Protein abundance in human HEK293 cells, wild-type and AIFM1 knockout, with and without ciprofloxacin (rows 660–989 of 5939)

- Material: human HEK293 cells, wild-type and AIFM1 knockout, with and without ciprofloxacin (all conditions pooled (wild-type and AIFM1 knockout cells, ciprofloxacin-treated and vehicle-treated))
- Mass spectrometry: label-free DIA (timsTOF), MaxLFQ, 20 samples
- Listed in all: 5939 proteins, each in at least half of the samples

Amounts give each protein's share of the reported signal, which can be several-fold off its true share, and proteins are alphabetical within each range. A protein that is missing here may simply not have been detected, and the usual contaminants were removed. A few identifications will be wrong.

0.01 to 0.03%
symbol,accession,name
ABCF1,Q8NE71,ATP-binding cassette sub-family F member 1
ABHD14B,Q96IU4,Putative protein-lysine deacylase ABHD14B
ACO2,Q99798,"Aconitate hydratase, mitochondrial"
ACSL3,O95573,Fatty acid CoA ligase Acsl3
ACTR2,P61160,Actin-related protein 2
AFG3L2,Q9Y4W6,Mitochondrial inner membrane m-AAA protease component AFG3L2
AIMP1,Q12904,Aminoacyl tRNA synthase complex-interacting multifunctional protein 1
ALDH3A2,P51648,Aldehyde dehydrogenase family 3 member A2
ALDH7A1,P49419,Alpha-aminoadipic semialdehyde dehydrogenase
ALDOC,P09972,Fructose-bisphosphate aldolase C
AP3D1,O14617,AP-3 complex subunit delta-1
AP3M1,Q9Y2T2,AP-3 complex subunit mu-1
APEH,P13798,Acylamino-acid-releasing enzyme
APEX1,P27695,DNA repair nuclease/redox regulator APEX1
APMAP,Q9HDC9,Adipocyte plasma membrane-associated protein
ARAP1,Q96P48,"Arf-GAP with Rho-GAP domain, ANK repeat and PH domain-containing protein 1"
ARF5,P84085,ADP-ribosylation factor 5
ARF6,P62330,ADP-ribosylation factor 6
ARL1,P40616,ADP-ribosylation factor-like protein 1
ARPC4,P59998,Actin-related protein 2/3 complex subunit 4
ATG3,Q9NT62,Ubiquitin-like-conjugating enzyme ATG3
ATP6V1B2,P21281,"V-type proton ATPase subunit B, brain isoform"
AUP1,Q9Y679,Lipid droplet-regulating VLDL assembly factor AUP1
AXIN1,O15169,Axin-1
BAG6,P46379,Large proline-rich protein BAG6
BAX,Q07812,Apoptosis regulator BAX
BCLAF1,Q9NYF8,Bcl-2-associated transcription factor 1
BLVRA,P53004,Biliverdin reductase A
BPNT1,O95861,"3'(2'),5'-bisphosphate nucleotidase 1"
BZW2,Q9Y6E2,eIF5-mimic protein 1
CAPN2,P17655,Calpain-2 catalytic subunit
CCAR2,Q8N163,Cell cycle and apoptosis regulator protein 2
CCDC6,Q16204,Coiled-coil domain-containing protein 6
CD2BP2,O95400,CD2 antigen cytoplasmic tail-binding protein 2
CDC37,Q16543,Hsp90 co-chaperone Cdc37
CDC42EP1,Q00587,Cdc42 effector protein 1
CDC45,O75419,Cell division control protein 45 homolog
CELF1,Q92879,CUGBP Elav-like family member 1
CERS2,Q96G23,Ceramide synthase 2
CFAP20,Q9Y6A4,Cilia- and flagella-associated protein 20
CFDP1,Q9UEE9,Craniofacial development protein 1
CFL2,Q9Y281,Cofilin-2
CKMT1A,P12532,"Creatine kinase U-type, mitochondrial"
CLINT1,Q14677,Clathrin interactor 1
CLP1,Q92989,Polyribonucleotide 5'-hydroxyl-kinase Clp1
CLUH,O75153,Clustered mitochondria protein homolog
CMTR1,Q8N1G2,Cap-specific mRNA (nucleoside-2'-O-)-methyltransferase 1
CNDP2,Q96KP4,Cytosolic non-specific dipeptidase
COPS6,Q7L5N1,COP9 signalosome complex subunit 6
COQ8A,Q8NI60,"Atypical kinase COQ8A, mitochondrial"
COTL1,Q14019,Coactosin-like protein
CPNE1,Q99829,Copine-1
CSTF1,Q05048,Cleavage stimulation factor subunit 1
CTBP2,P56545,C-terminal-binding protein 2
CTNND1,O60716,Catenin delta-1
CTPS2,Q9NRF8,CTP synthase 2
DCAF7,P61962,DDB1- and CUL4-associated factor 7
DDX54,Q8TDD1,ATP-dependent RNA helicase DDX54
DEK,P35659,Protein DEK
DHCR24,Q15392,Delta(24)-sterol reductase
DHRS4,Q9BTZ2,Dehydrogenase/reductase SDR family member 4
DHX8,Q14562,ATP-dependent RNA helicase DHX8
DLAT,P10515,"Dihydrolipoyllysine-residue acetyltransferase component of pyruvate dehydrogenase complex, mitochondrial"
DNAJA2,O60884,DnaJ homolog subfamily A member 2
DNAJA3,Q96EY1,"DnaJ homolog subfamily A member 3, mitochondrial"
DNM2,P50570,Dynamin-2
DOCK7,Q96N67,Dedicator of cytokinesis protein 7
DPYSL2,Q16555,Dihydropyrimidinase-related protein 2
DRG1,Q9Y295,Developmentally-regulated GTP-binding protein 1
DRG2,P55039,Developmentally-regulated GTP-binding protein 2
DYNC1I2,Q13409,Cytoplasmic dynein 1 intermediate chain 2
ECHS1,P30084,"Enoyl-CoA hydratase, mitochondrial"
EDC4,Q6P2E9,Enhancer of mRNA-decapping protein 4
EI24,O14681,Etoposide-induced protein 2.4 homolog
EIF2B3,Q9NR50,Translation initiation factor eIF2B subunit gamma
EIF2B5,Q13144,Translation initiation factor eIF2B subunit epsilon
EIF3K,Q9UBQ5,Eukaryotic translation initiation factor 3 subunit K
EIF4H,Q15056,Eukaryotic translation initiation factor 4H
EIF5,P55010,Eukaryotic translation initiation factor 5
ELAC2,Q9BQ52,Zinc phosphodiesterase ELAC protein 2
ELP1,O95163,Elongator complex protein 1
EMC1,Q8N766,ER membrane protein complex subunit 1
EPS15,P42566,Epidermal growth factor receptor substrate 15
EWSR1,Q01844,RNA-binding protein EWS
EXOSC4,Q9NPD3,Exosome complex component RRP41
EXOSC9,Q06265,Exosome complex component RRP45
FAH,P16930,Fumarylacetoacetase
FANCI,Q9NVI1,Fanconi anemia group I protein
FLII,Q13045,Protein flightless-1 homolog
FLNB,O75369,Filamin-B
FUBP3,Q96I24,Far upstream element-binding protein 3
G6PD,P11413,Glucose-6-phosphate 1-dehydrogenase
GALNT2,Q10471,Polypeptide N-acetylgalactosaminyltransferase 2
GDI1,P31150,Rab GDP dissociation inhibitor alpha
GEMIN4,P57678,Gem-associated protein 4
GEMIN5,Q8TEQ6,Gem-associated protein 5
GET3,O43681,ATPase GET3
GFM1,Q96RP9,"Elongation factor G, mitochondrial"
GLOD4,Q9HC38,Glyoxalase domain-containing protein 4
GLUL,P15104,Glutamine synthetase
GMPPB,Q9Y5P6,Mannose-1-phosphate guanylyltransferase catalytic subunit beta
GPALPP1,Q8IXQ4,GPALPP motifs-containing protein 1
GRSF1,Q12849,G-rich sequence factor 1
GSR,P00390,"Glutathione reductase, mitochondrial"
GSTO1,P78417,Glutathione S-transferase omega-1
GTPBP1,O00178,GTP-binding protein 1
H2AC11/H2AC7/H2AC20/…,P0C0S8,Histone H2A type 1
H3C1/H3-3A/H3-4/…,P68431,Histone H3.1
H4C1,P62805,Histone H4
HADHA,P40939,"Trifunctional enzyme subunit alpha, mitochondrial"
HADHB,P55084,"Trifunctional enzyme subunit beta, mitochondrial"
HAX1,O00165,HCLS1-associated protein X-1
HEATR3,Q7Z4Q2,HEAT repeat-containing protein 3
HEBP1,Q9NRV9,Heme-binding protein 1
HEBP2,Q9Y5Z4,Heme-binding protein 2
HECTD1,Q9ULT8,E3 ubiquitin-protein ligase HECTD1
HIRIP3,Q9BW71,HIRA-interacting protein 3
HLA-C,P10321,"HLA class I histocompatibility antigen, C alpha chain"
HMGB2,P26583,High mobility group protein B2
HNRNPH2,P55795,Heterogeneous nuclear ribonucleoprotein H2
HNRNPR,O43390,Heterogeneous nuclear ribonucleoprotein R
HSPH1,Q92598,Heat shock protein 105 kDa
HTATSF1,O43719,17S U2 SnRNP complex component HTATSF1
IK,Q13123,Protein Red
IMPA1,P29218,Inositol monophosphatase 1
IMPDH1,P20839,Inosine-5'-monophosphate dehydrogenase 1
IPO8,O15397,Importin-8
IQGAP1,P46940,Ras GTPase-activating-like protein IQGAP1
ISYNA1,Q9NPH2,Inositol-3-phosphate synthase 1
IWS1,Q96ST2,Protein IWS1 homolog
KHSRP,Q92945,Far upstream element-binding protein 2
KIF2C,Q99661,Kinesin-like protein KIF2C
LAP3,P28838,Cytosol aminopeptidase
LARP1,Q6PKG0,La-related protein 1
LARS2,Q15031,"Leucine--tRNA ligase, mitochondrial"
LIG3,P49916,DNA ligase 3
LMNB1,P20700,Lamin-B1
LMNB2,Q03252,Lamin-B2
LRBA,P50851,Lipopolysaccharide-responsive and beige-like anchor protein
LTA4H,P09960,Leukotriene A-4 hydrolase
MAD1L1,Q9Y6D9,Mitotic spindle assembly checkpoint protein MAD1
MAP1LC3B2/MAP1LC3B,A6NCE7,Microtubule-associated protein 1 light chain 3 beta 2
MCCC2,Q9HCC0,"Methylcrotonoyl-CoA carboxylase beta chain, mitochondrial"
MCMBP,Q9BTE3,Mini-chromosome maintenance complex-binding protein
MDN1,Q9NU22,Midasin
ME2,P23368,"NAD-dependent malic enzyme, mitochondrial"
MEPCE,Q7L2J0,7SK snRNA methylphosphate capping enzyme
MOGS,Q13724,Mannosyl-oligosaccharide glucosidase
MRI1,Q9BV20,Methylthioribose-1-phosphate isomerase
MRPL38,Q96DV4,Large ribosomal subunit protein mL38
MRPS34,P82930,Small ribosomal subunit protein mS34
MSH2,P43246,DNA mismatch repair protein Msh2
MSH6,P52701,DNA mismatch repair protein Msh6
MTCH2,Q9Y6C9,Mitochondrial carrier homolog 2
MTREX,P42285,Exosome RNA helicase MTR4
MUC16,Q8WXI7,Mucin-16
MYBBP1A,Q9BQG0,Myb-binding protein 1A
MYH14,Q7Z406,Myosin-14
MYL12B/MYL12A,O14950,Myosin regulatory light chain 12B
MYL6,P60660,Myosin light polypeptide 6
MYO6,Q9UM54,Unconventional myosin-VI
NAE1,Q13564,NEDD8-activating enzyme E1 regulatory subunit
NAMPT,P43490,Nicotinamide phosphoribosyltransferase
NARS2,Q96I59,Asparaginyl-tRNA synthetase
NCLN,Q969V3,BOS complex subunit NCLN
NDUFS7,O75251,"NADH dehydrogenase [ubiquinone] iron-sulfur protein 7, mitochondrial"
NECAP1,Q8NC96,Adaptin ear-binding coat-associated protein 1
NELFE,P18615,Negative elongation factor E
NEMF,O60524,Ribosome quality control complex subunit NEMF
NFYC,Q13952,Nuclear transcription factor Y subunit gamma
NIPSNAP3A,Q9UFN0,Protein NipSnap homolog 3A
NMD3,Q96D46,60S ribosomal export protein NMD3
NMT1,P30419,Glycylpeptide N-tetradecanoyltransferase 1
NOMO1,Q15155,BOS complex subunit NOMO1
NSF,P46459,Vesicle-fusing ATPase
NSFL1C,Q9UNZ2,NSFL1 cofactor p47
NSUN2,Q08J23,RNA cytosine C(5)-methyltransferase NSUN2
NUDCD1,Q96RS6,NudC domain-containing protein 1
NUP205,Q92621,Nuclear pore complex protein Nup205
NUP43,Q8NFH3,Nucleoporin Nup43
NXN,Q6DKJ4,Nucleoredoxin
OGDH,Q02218,2-oxoglutarate dehydrogenase complex component E1
OSBP,P22059,Oxysterol-binding protein 1
OSBPL9,Q96SU4,Oxysterol-binding protein-related protein 9
PAFAH1B2,P68402,Platelet-activating factor acetylhydrolase IB subunit alpha2
PAPSS2,O95340,Bifunctional 3'-phosphoadenosine 5'-phosphosulfate synthase 2
PC,P11498,"Pyruvate carboxylase, mitochondrial"
PCBD1,P61457,Pterin-4-alpha-carbinolamine dehydratase
PDE12,Q6L8Q7,"2',5'-phosphodiesterase 12"
PDXP,Q96GD0,Chronophin
PEPD,P12955,Xaa-Pro dipeptidase
PFKM,P08237,"ATP-dependent 6-phosphofructokinase, muscle type"
PFKP,Q01813,"ATP-dependent 6-phosphofructokinase, platelet type"
PGAM5,Q96HS1,"Serine/threonine-protein phosphatase PGAM5, mitochondrial"
PLAA,Q9Y263,Phospholipase A-2-activating protein
PLCG1,P19174,"1-phosphatidylinositol 4,5-bisphosphate phosphodiesterase gamma-1"
PLCH1,Q4KWH8,"1-phosphatidylinositol 4,5-bisphosphate phosphodiesterase eta-1"
PLOD3,O60568,Multifunctional procollagen lysine hydroxylase and glycosyltransferase LH3
PM20D2,Q8IYS1,Xaa-Arg dipeptidase
PMPCB,O75439,Mitochondrial-processing peptidase subunit beta
PNPT1,Q8TCS8,"Polyribonucleotide nucleotidyltransferase 1, mitochondrial"
POLDIP2,Q9Y2S7,Polymerase delta-interacting protein 2
POLR1C,O15160,DNA-directed RNA polymerases I and III subunit RPAC1
POLR2A,P24928,DNA-directed RNA polymerase II subunit RPB1
PPIH,O43447,Peptidyl-prolyl cis-trans isomerase H
PPM1F,P49593,Protein phosphatase 1F
PPP1CA,P62136,Serine/threonine-protein phosphatase PP1-alpha catalytic subunit
PPP1CC,P36873,Serine/threonine-protein phosphatase PP1-gamma catalytic subunit
PPP4C,P60510,Serine/threonine-protein phosphatase 4 catalytic subunit
PPP6C,O00743,Serine/threonine-protein phosphatase 6 catalytic subunit
PREB,Q9HCU5,Guanine nucleotide-exchange factor SEC12
PRKACA,P17612,cAMP-dependent protein kinase catalytic subunit alpha
PRMT3,O60678,Protein arginine N-methyltransferase 3
PRPF38B,Q5VTL8,Pre-mRNA-splicing factor 38B
PRPS2,P11908,Ribose-phosphate pyrophosphokinase 2
PRPSAP1,Q14558,Phosphoribosyl pyrophosphate synthase-associated protein 1
PRPSAP2,O60256,Phosphoribosyl pyrophosphate synthase-associated protein 2
PSMB3,P49720,Proteasome subunit beta type-3
PSMC2,P35998,26S proteasome regulatory subunit 7
PSMC4,P43686,26S proteasome regulatory subunit 6B
PSMD1,Q99460,26S proteasome non-ATPase regulatory subunit 1
PSMD2,Q13200,26S proteasome non-ATPase regulatory subunit 2
PSMD4,P55036,26S proteasome non-ATPase regulatory subunit 4
QDPR,P09417,Dihydropteridine reductase
RAB14,P61106,Ras-related protein Rab-14
RAB18,Q9NP72,Ras-related protein Rab-18
RAB1B,Q9H0U4,Ras-related protein Rab-1B
RAB5B,P61020,Ras-related protein Rab-5B
RABL6,Q3YEC7,Rab-like protein 6
RAD23B,P54727,UV excision repair protein RAD23 homolog B
RAD50,Q92878,DNA repair protein RAD50
RALA,P11233,Ras-related protein Ral-A
RBM12,Q9NTZ6,RNA-binding protein 12
RBM26,Q5T8P6,RNA-binding protein 26
RCN2,Q14257,Reticulocalbin-2
RDX,P35241,Radixin
RECQL,P46063,ATP-dependent DNA helicase Q1
RELA,Q04206,Transcription factor p65
RHEB,Q15382,GTP-binding protein Rheb
RIC8A,Q9NPQ8,Chaperone Ric-8A
RMDN3,Q96TC7,Regulator of microtubule dynamics protein 3
RNF40,O75150,E3 ubiquitin-protein ligase BRE1B
ROCK2,O75116,Rho-associated protein kinase 2
RPA2,P15927,Replication protein A 32 kDa subunit
RPL12,P30050,Large ribosomal subunit protein uL11
RPL21,P46778,Large ribosomal subunit protein eL21
RPS6KB2,Q9UBS0,Ribosomal protein S6 kinase beta-2
RRBP1,Q9P2E9,Ribosome-binding protein 1
RRM1,P23921,Ribonucleoside-diphosphate reductase large subunit
RTCB,Q9Y3I0,RNA-splicing ligase RtcB homolog
RTF1,Q92541,RNA polymerase-associated protein RTF1 homolog
SAMM50,Q9Y512,Sorting and assembly machinery component 50 homolog
SCAF8,Q9UPN6,SR-related and CTD-associated factor 8
SCAMP3,O14828,Secretory carrier-associated membrane protein 3
SEC11A,P67812,Signal peptidase complex catalytic subunit SEC11A
SEC16A,O15027,Protein transport protein Sec16A
SEC23A,Q15436,Protein transport protein Sec23A
SEC24C,P53992,Protein transport protein Sec24C
SEC61A1,P61619,Protein transport protein Sec61 subunit alpha isoform 1
SERPINB6,P35237,Serpin B6
SF3A1,Q15459,Splicing factor 3A subunit 1
SH3BGRL3,Q9H299,SH3 domain-binding glutamic acid-rich-like protein 3
SHMT2,P34897,"Serine hydroxymethyltransferase, mitochondrial"
SIGMAR1,Q99720,Sigma non-opioid intracellular receptor 1
SKIC8,Q9GZS3,Superkiller complex protein 8
SLC25A22,Q9H936,Mitochondrial glutamate carrier 1
SLC30A7,Q8NEW0,Zinc transporter 7
SLC7A5,Q01650,Large neutral amino acids transporter small subunit 1
SMC2,O95347,Structural maintenance of chromosomes protein 2
SMN1,Q16637,Survival motor neuron protein
SMU1,Q2TAY7,WD40 repeat-containing protein SMU1
SNRPE,P62304,Small nuclear ribonucleoprotein E
SPCS3,P61009,Signal peptidase complex subunit 3
SRSF9,Q13242,Serine/arginine-rich splicing factor 9
STAMBP,O95630,STAM-binding protein
STAT1,P42224,Signal transducer and activator of transcription 1-alpha/beta
STIP1,P31948,Stress-induced-phosphoprotein 1
STT3B,Q8TCJ2,Dolichyl-diphosphooligosaccharide--protein glycosyltransferase subunit STT3B
SUCLA2,Q9P2R7,"Succinate--CoA ligase [ADP-forming] subunit beta, mitochondrial"
SUGT1,Q9Y2Z0,Protein SGT1 homolog
SURF4,O15260,Surfeit locus protein 4
TBC1D15,Q8TC07,TBC1 domain family member 15
TFG,Q92734,Protein TFG
THOC3,Q96J01,THO complex subunit 3
THRAP3,Q9Y2W1,Thyroid hormone receptor-associated protein 3
TIA1,P31483,Cytotoxic granule associated RNA binding protein TIA1
TIPRL,O75663,TIP41-like protein
TLE3,Q04726,Transducin-like enhancer protein 3
TM9SF4,Q92544,Transmembrane 9 superfamily member 4
TMED2,Q15363,Transmembrane emp24 domain-containing protein 2
TMED5,Q9Y3A6,Transmembrane emp24 domain-containing protein 5
TNPO1,Q92973,Transportin-1
TNPO3,Q9Y5L0,Transportin-3
TPP2,P29144,Tripeptidyl-peptidase 2
TPT1,P13693,Translationally-controlled tumor protein
TRIM25,Q14258,E3 ubiquitin/ISG15 ligase TRIM25
TSFM,P43897,"Elongation factor Ts, mitochondrial"
TXLNA,P40222,Alpha-taxilin
TXLNG,Q9NUQ3,Gamma-taxilin
U2SURP,O15042,U2 snRNP-associated SURP motif-containing protein
UAP1,Q16222,UDP-N-acetylhexosamine pyrophosphorylase
UBAP2L,Q14157,Ubiquitin-associated protein 2-like
UBE2K,P61086,Ubiquitin-conjugating enzyme E2 K
UBE2N,P61088,Ubiquitin-conjugating enzyme E2 N
UBE2R2,Q712K3,Ubiquitin-conjugating enzyme E2 R2
UBLCP1,Q8WVY7,Ubiquitin-like domain-containing CTD phosphatase 1
UCHL3,P15374,Ubiquitin carboxyl-terminal hydrolase isozyme L3
UFD1,Q92890,Ubiquitin recognition factor in ER-associated degradation protein 1
UMPS,P11172,Uridine 5'-monophosphate synthase
UQCRC1,P31930,"Cytochrome b-c1 complex subunit 1, mitochondrial"
UQCRFS1,P47985,"Cytochrome b-c1 complex subunit Rieske, mitochondrial"
USO1,O60763,General vesicular transport factor p115
USP10,Q14694,Ubiquitin carboxyl-terminal hydrolase 10
USP11,P51784,Ubiquitin carboxyl-terminal hydrolase 11
USP15,Q9Y4E8,Ubiquitin carboxyl-terminal hydrolase 15
USP9X,Q93008,Ubiquitin carboxyl-terminal hydrolase 9X
VIM,P08670,Vimentin
VPS35,Q96QK1,Vacuolar protein sorting-associated protein 35
VPS4A,Q9UN37,Vacuolar protein sorting-associated protein 4A
WBP11,Q9Y2W2,WW domain-binding protein 11
WDR18,Q9BV38,WD repeat-containing protein 18
WDR6,Q9NNW5,tRNA (34-2'-O)-methyltransferase regulator WDR6
XPOT,O43592,Exportin-T
YME1L1,Q96TA2,ATP-dependent zinc metalloprotease YME1L1
YOD1,Q5VVQ6,Ubiquitin thioesterase OTU1
YWHAE,P62258,14-3-3 protein epsilon
YWHAZ,P63104,14-3-3 protein zeta/delta
YY1,P25490,Transcriptional repressor protein YY1
ZMPSTE24,O75844,CAAX prenyl protease 1 homolog
ZNF598,Q86UK7,E3 ubiquitin-protein ligase ZNF598